## Kryptolebias marmoratus XP_017288298.1, ATP synthase subunit beta, mitochondrial

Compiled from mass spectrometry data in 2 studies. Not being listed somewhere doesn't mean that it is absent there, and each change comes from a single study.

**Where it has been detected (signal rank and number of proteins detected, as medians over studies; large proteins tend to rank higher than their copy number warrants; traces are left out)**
  brain	rank 21 of 810 (1 study)
  liver	rank 21 of 800 (1 study)
  forebrain	rank 45 of 1200 (1 study)
  gonad	rank 35 of 370 (1 study)